## PPP2CA – Serine/threonine-protein phosphatase 2A catalytic subunit alpha isoform in Homo sapiens (entries 1 to 238 of 714)

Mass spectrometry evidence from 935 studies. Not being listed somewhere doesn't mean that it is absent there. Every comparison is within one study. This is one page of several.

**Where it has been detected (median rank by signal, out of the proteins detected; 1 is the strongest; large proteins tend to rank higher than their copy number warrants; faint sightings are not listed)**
- MFM223 and MDA-MB-231 cells | no. 310 of 6900 (1 study)
- KARPAS-45 cells | no. 220 of 3400 (1 study)
- Ewing sarcoma cells | no. 340 of 7300 (1 study)
- pluripotent stem cells | no. 300 of 5600 (1 study)
- SUP-T1 cells | no. 230 of 3100 (1 study)
- iPSC-derived dopaminergic neurons | no. 390 of 8800 (1 study)
- BE(2)-C cells | no. 380 of 7400 (1 study)
- VL-17A cells | no. 350 of 6100 (1 study)
- cholangiocytes | no. 380 of 7500 (1 study)
- cardiac microtissue | no. 260 of 3300 (1 study)
- NT2-D1 cells | no. 320 of 5000 (1 study)
- ALL-SIL cells | no. 260 of 3300 (1 study)
- SK-N-BE(2)-C cells | no. 320 of 4700 (1 study)
- PSN1 cells | no. 440 of 8900 (1 study)
- HPB-ALL cells | no. 280 of 3200 (1 study)
- trophectoderm-like cells | no. 460 of 8600 (1 study)
- PEER cells | no. 300 of 3400 (1 study)
- CCRF-CEM cells | no. 330 of 3600 (1 study)
- P12-ICHIKAWA cells | no. 320 of 3300 (1 study)
- lentoid bodies | no. 520 of 8700 (1 study)
- OV81.2 cells | no. 470 of 7200 (1 study)
- AC16 cells | no. 450 of 6500 (2 studies, 420 to 480)
- parietal cortex | no. 340 of 3700 (1 study)
- LOUCY cells | no. 340 of 3600 (1 study)
- bronchial epithelial cells (Homo sapiens with Severe acute respiratory syndrome-related coronavirus) | no. 420 of 5400 (1 study)
- occipital cortex | no. 350 of 3800 (1 study)
- KM12SM cells | no. 480 of 6700 (1 study)
- SNU-475 cells | no. 190 of 1000 (1 study)
- iPSC-derived neurons | no. 490 of 6600 (5 studies, 420 to 1800)
- Ramos cells | no. 400 of 4500 (3 studies, 400 to 1600)
- brain microvascular endothelial cells | no. 410 of 4500 (4 studies, 370 to 540)
- bronchial epithelial cells | no. 450 of 5500 (1 study)
- gingival crevicular fluid (Homo sapiens with microbial community) | no. 300 of 2500 (1 study)
- SEM cells | no. 560 of 8100 (1 study)
- medulla oblongata | no. 340 of 2900 (1 study)
- astrocytes | no. 360 of 3200 (2 studies, 340 to 380)
- MOLT-16 cells | no. 370 of 3400 (1 study)
- HLE-B3 cells | no. 440 of 4600 (1 study)
- differentiated neural progenitor cells | no. 490 of 5900 (1 study)
- HSB-2 cells | no. 370 of 3300 (1 study)
- A549-hACE2 cells (Homo sapiens with Severe acute respiratory syndrome coronavirus 2) | no. 530 of 6700 (1 study)
- temporal lobe | no. 400 of 3800 (1 study)
- T47D cells | no. 450 of 4700 (4 studies, 260 to 3600)
- HMEC-1 cells | no. 380 of 3300 (1 study)
- bronchial epithelial cells (Homo sapiens with Severe acute respiratory syndrome coronavirus 2) | no. 480 of 5400 (1 study)
- olfactory bulb | no. 350 of 2700 (1 study)
- cortical neurons | no. 310 of 2200 (1 study)
- Caki-2 cells | no. 390 of 3300 (1 study)
- H9 embryonic stem cells | no. 460 of 4600 (1 study)
- frontal cortex | no. 410 of 3700 (5 studies, 390 to 560)
- A549 cells (Homo sapiens with Influenza A virus) | no. 630 of 8600 (3 studies, 410 to 5000)
- A549-hACE2 cells | no. 560 of 6700 (1 study)
- NCI-H1650 cells | no. 400 of 3300 (1 study)
- MAST109 cells | no. 650 of 8700 (1 study)
- Mast97 cells | no. 660 of 8700 (1 study)
- SW48 cells | no. 420 of 3400 (1 study)
- frontal lobe | no. 390 of 3000 (1 study)
- neural progenitor cells | no. 500 of 4700 (4 studies, 240 to 830)
- KGN cells | no. 470 of 4100 (3 studies, 440 to 2500)
- KCNR cells | no. 690 of 8700 (1 study)
- RS4;11 cells | no. 570 of 5800 (1 study)
- KM12C cells | no. 610 of 6800 (1 study)
- UM-UC-3 cells | no. 540 of 5200 (1 study)
- EGI-1 cells | no. 580 of 5800 (1 study)
- Ewing sarcoma xenograft tumors (Homo sapiens with Mus musculus) | no. 570 of 5600 (1 study)
- IMR-32 cells | no. 430 of 3200 (1 study)
- HEK293 cells | no. 590 of 6000 (28 studies, middle half 500 to 1000)
- WM239A cells | no. 650 of 7200 (1 study)
- SW480 cells | no. 630 of 6700 (8 studies, middle half 570 to 1300)
- CD8+ CAR-T cells | no. 620 of 6400 (1 study)
- substantia nigra | no. 420 of 2900 (2 studies, 320 to 530)
- ReN-derived astrocytes | no. 380 of 2300 (1 study)
- ACHN cells | no. 460 of 3400 (1 study)
- ECRF24 cells | no. 450 of 3300 (1 study)
- HEL cells | no. 590 of 5500 (1 study)
- SH-SY5Y cells | no. 680 of 7100 (14 studies, middle half 450 to 1100)
- HBEC3-KT cells | no. 560 of 4600 (1 study)
- naive pluripotent stem cells | no. 540 of 4300 (1 study)
- Jurkat cells | no. 670 of 6500 (13 studies, middle half 390 to 1100)
- thymus | no. 460 of 3100 (1 study)
- urinary bladder | no. 570 of 4600 (1 study)
- MOLM-13 cells | no. 740 of 7600 (2 studies, 660 to 830)
- SK-HEP-1 cells | no. 520 of 3600 (1 study)
- colon organoids | no. 750 of 7500 (1 study)
- HaCaT cells | no. 680 of 6200 (4 studies, 630 to 820)
- tonsil | no. 520 of 3600 (2 studies, 450 to 590)
- U251 cells | no. 640 of 5400 (1 study)
- semen | no. 370 of 1800 (1 study)
- fibroblasts | no. 530 of 3600 (2 studies, 300 to 750)
- OPM-2 cells | no. 800 of 8100 (1 study)
- A549 cells | no. 740 of 7100 (20 studies, middle half 610 to 1200)
- glioblastoma stem cells | no. 520 of 3400 (1 study)
- A549 cells (Homo sapiens with Influenza B virus) | no. 650 of 5300 (1 study)
- iPSC-derived macrophages | no. 650 of 5300 (3 studies, 380 to 1200)
- MV4-11 cells | no. 700 of 6000 (5 studies, 370 to 2100)
- A549 cells (Homo sapiens with Severe acute respiratory syndrome coronavirus 2) | no. 610 of 4500 (3 studies, 610 to 1800)
- WPMY-1 cells | no. 500 of 3100 (1 study)
- anus | no. 460 of 2600 (1 study)
- lymphoma cell lines | no. 880 of 9100 (1 study)
- NCH82 cells | no. 470 of 2600 (1 study)
- H441 cells | no. 800 of 7600 (3 studies, 260 to 1300)
- mature monocyte-derived dendritic cells (Homo sapiens with human herpesvirus 2) | no. 570 of 3800 (1 study)
- HPDE cells | no. 470 of 2500 (1 study)
- BT40 cells | no. 630 of 4600 (1 study)
- LGG275 astrocytoma cells | no. 680 of 5300 (1 study)
- white matter | no. 560 of 3600 (3 studies, 420 to 1500)
- BT-474 cells | no. 840 of 8000 (2 studies, 570 to 1100)
- SCC-25 cells | no. 540 of 3300 (1 study)
- A549-ACE2 cells | no. 700 of 5400 (2 studies, 660 to 740)
- 2102Ep cells | no. 540 of 3200 (1 study)
- cerebral cortex | no. 720 of 5600 (3 studies, 680 to 3000)
- 2-cell embryo | no. 750 of 6100 (1 study)
- A549-ACE2 cells (Homo sapiens with Severe acute respiratory syndrome coronavirus 2) | no. 710 of 5400 (2 studies, 650 to 770)
- SiHa cells (Homo sapiens with Human papillomavirus type 16) | no. 600 of 3900 (1 study)
- GAMG cells | no. 830 of 7400 (1 study)
- PL45 cells | no. 480 of 2500 (1 study)
- macrophages | no. 590 of 3600 (2 studies, 520 to 660)
- right atrial appendage | no. 620 of 3900 (1 study)
- 92-1 cells | no. 530 of 2900 (1 study)
- NCI-H2030 cells | no. 700 of 5000 (1 study)
- tumor-associated macrophages | no. 670 of 4700 (2 studies, 370 to 980)
- cerebellum | no. 590 of 3500 (4 studies, 400 to 1700)
- HT-1080 cells | no. 700 of 5000 (3 studies, 600 to 4400)
- HSC-6 cells | no. 570 of 3200 (1 study)
- colorectal tumor | no. 710 of 5100 (4 studies, 580 to 820)
- THP-1 cells (Homo sapiens with Semliki Forest virus) | no. 700 of 4900 (1 study)
- glioblastoma | no. 730 of 5200 (4 studies, 360 to 3200)
- Merkel cell carcinoma xenograft tumor (Homo sapiens with Mus musculus) | no. 1000 of 11000 (1 study)
- A549-ACE2 cells (Homo sapiens with Severe acute respiratory syndrome-related coronavirus) | no. 760 of 5700 (1 study)
- HMy2.C1R cells | no. 890 of 7700 (1 study)
- K562 cells | no. 780 of 6000 (16 studies, middle half 660 to 1900)
- H1299 cells | no. 860 of 7300 (3 studies, 390 to 1300)
- MCF10A cells | no. 810 of 6300 (5 studies, 670 to 2200)
- A431 cells | no. 670 of 4400 (3 studies, 650 to 680)
- MKL-1 cells (Homo sapiens with Merkel cell polyomavirus) | no. 640 of 3900 (1 study)
- monocyte-derived mature dendritic cells (Homo sapiens with Human alphaherpesvirus 2) | no. 640 of 3900 (1 study)
- cardiac organoids | no. 730 of 5100 (2 studies, 520 to 940)
- thrombus | no. 360 of 1200 (1 study)
- SeAx cells | no. 600 of 3500 (1 study)
- OCI-AML5 cells | no. 790 of 5900 (1 study)
- MM6 cells | no. 790 of 5900 (1 study)
- MCF-7 cells | no. 700 of 4600 (23 studies, middle half 480 to 2100)
- blood neutrophils | no. 640 of 3800 (7 studies, 390 to 2500)
- teratoma | no. 600 of 3400 (1 study)
- colon goblet cells | no. 850 of 6800 (1 study)
- mature monocyte-derived dendritic cells (Homo sapiens with human herpesvirus 1) | no. 640 of 3800 (1 study)
- JeKo-1 cells | no. 770 of 5500 (1 study)
- MelJuSo cells | no. 740 of 5000 (2 studies)
- ME-1 cells | no. 790 of 5800 (1 study)
- dental pulp stem cells | no. 690 of 4400 (1 study)
- peripheral blood leukocytes | no. 670 of 4100 (1 study)
- T-REx-293 cells | no. 890 of 7100 (2 studies, 540 to 1200)
- patient-derived glioblastoma cells | no. 680 of 4100 (1 study)
- kidney organoids | no. 660 of 3800 (2 studies, 630 to 690)
- iPS cells | no. 700 of 4300 (3 studies, 580 to 700)
- PNT1A cells | no. 780 of 5300 (1 study)
- hTERT RPE-1 cells | no. 910 of 7100 (3 studies, 780 to 3700)
- HT-29 cells | no. 960 of 8000 (4 studies, 580 to 2100)
- UT-7 cells | no. 830 of 5900 (1 study)
- blood | no. 490 of 2100 (2 studies, 340 to 640)
- LNCaP-abl cells | no. 470 of 1900 (1 study)
- DLD-1 cells | no. 670 of 3800 (9 studies, middle half 610 to 900)
- mature monocyte-derived dendritic cells | no. 670 of 3800 (1 study)
- monocyte-derived mature dendritic cells (Homo sapiens with Human alphaherpesvirus 1) | no. 680 of 3900 (1 study)
- interventricular septum | no. 810 of 5400 (1 study)
- neural stem cells | no. 1000 of 8400 (2 studies, 600 to 1400)
- umbilical cord blood | no. 510 of 2200 (1 study)
- HEK293 Flp-In cells | no. 1000 of 8400 (1 study)
- ovary | no. 660 of 3600 (2 studies, 580 to 740)
- esophageal epithelium | no. 550 of 2500 (1 study)
- ovarian tumor | no. 1000 of 8100 (2 studies, 700 to 1300)
- H4 cells | no. 790 of 5100 (1 study)
- U-87 MG cells | no. 800 of 5200 (4 studies, 740 to 1700)
- Hs 766T cells | no. 540 of 2400 (2 studies, 480 to 610)
- CD4+ T cells | no. 970 of 7700 (3 studies, 270 to 1100)
- epidermis | no. 420 of 1400 (2 studies, 380 to 460)
- SUIT-2 cells | no. 530 of 2300 (2 studies, 480 to 580)
- mammary epithelial and breast cancer cell lines | no. 730 of 4300 (1 study)
- EOL-1 cells | no. 850 of 5900 (1 study)
- C-33 A cells | no. 410 of 1400 (1 study)
- MO3.13 cells | no. 550 of 2400 (2 studies, 390 to 720)
- 143B cells | no. 760 of 4500 (1 study)
- iPSC-derived cardiac cells | no. 930 of 6800 (1 study)
- H226 cells | no. 640 of 3100 (1 study)
- SIG-M5 cells | no. 870 of 5800 (1 study)
- germinal vesicle oocytes | no. 880 of 6000 (1 study)
- monocyte-derived macrophages | no. 860 of 5700 (5 studies, 190 to 1300)
- SCC61 cells | no. 650 of 3300 (1 study)
- Flp-In 293 cells | no. 990 of 7700 (1 study)
- transplanted colon organoids | no. 780 of 4700 (1 study)
- CFPAC-1 cells | no. 530 of 2200 (2 studies, 500 to 570)
- Panc-1 cells | no. 860 of 5600 (8 studies, middle half 660 to 1400)
- DU145 cells | no. 900 of 6200 (2 studies, 710 to 1100)
- OE19 cells | no. 650 of 3200 (1 study)
- oral squamous cell carcinoma | no. 770 of 4600 (1 study)
- induced pluripotent stem cells | no. 1000 of 7700 (13 studies, middle half 470 to 1300)
- platelets | no. 660 of 3300 (4 studies, 180 to 2100)
- MOLT-4 cells | no. 860 of 5600 (2 studies, 340 to 1400)
- Mono-Mac-6 cells | no. 890 of 6000 (1 study)
- U937 cells | no. 840 of 5400 (6 studies, 720 to 4100)
- chronic lymphocytic leukemia cells | no. 700 of 3600 (2 studies, 590 to 810)
- D283 Med cells | no. 1100 of 9600 (1 study)
- neural stem cell spheroids | no. 600 of 2600 (1 study)
- brain | no. 760 of 4300 (2 studies, 370 to 1200)
- Caki-1 cells | no. 620 of 2800 (2 studies, 420 to 820)
- BEAS-2B cells | no. 590 of 2500 (1 study)
- Patu-T cells | no. 620 of 2800 (1 study)
- iPSC-derived podocytes | no. 690 of 3400 (1 study)
- Capan-2 cells | no. 580 of 2400 (3 studies, 540 to 3300)
- bronchoalveolar lavage fluid | no. 510 of 1800 (3 studies, 410 to 1000)
- MDA-MB-231 cells | no. 820 of 4700 (27 studies, middle half 520 to 1700)
- LUHMES cells | no. 820 of 4700 (2 studies, 300 to 1300)
- femoral artery | no. 720 of 3600 (1 study)
- RPMI-8226 cells | no. 830 of 4900 (3 studies, 630 to 970)
- RKO cells | no. 820 of 4700 (8 studies, middle half 650 to 1200)
- SW620 cells | no. 850 of 5000 (6 studies, 450 to 2800)
- ML-2 cells | no. 910 of 5800 (1 study)
- reticulocytes | no. 410 of 1200 (1 study)
- choroid plexus organoids | no. 960 of 6300 (1 study)
- THP-1 cells (Homo sapiens with Mycobacterium marinum) | no. 660 of 3100 (1 study)
- QBI-293 cells | no. 1000 of 7000 (1 study)
- PL-21 cells | no. 920 of 5700 (1 study)
- SD-1 cells | no. 920 of 5700 (1 study)
- C-28/I2 cells | no. 750 of 3800 (1 study)
- peripheral blood leukemia cells | no. 910 of 5600 (3 studies, 900 to 950)
- 22Rv1 cells | no. 870 of 5100 (8 studies, middle half 680 to 1700)
- granulosa cells | no. 710 of 3400 (3 studies, 690 to 1600)
- monocyte-derived mature dendritic cells | no. 760 of 3900 (1 study)
- HL-60 cells | no. 930 of 5800 (2 studies, 740 to 1100)
- GP2d cells | no. 960 of 6200 (1 study)
- PC-3 cells | no. 880 of 5200 (7 studies, 650 to 4100)
- OVCAR-3 cells | no. 1100 of 7300 (3 studies, 860 to 1300)
- WaGa cells (Homo sapiens with Merkel cell polyomavirus) | no. 770 of 4000 (1 study)
- blastocyst | no. 930 of 5800 (1 study)
- H292 cells | no. 500 of 1700 (1 study)
- PLB-985 cells | no. 950 of 5900 (1 study)
- BT12 cells | no. 600 of 2400 (1 study)
- SKM-1 cells | no. 960 of 6000 (1 study)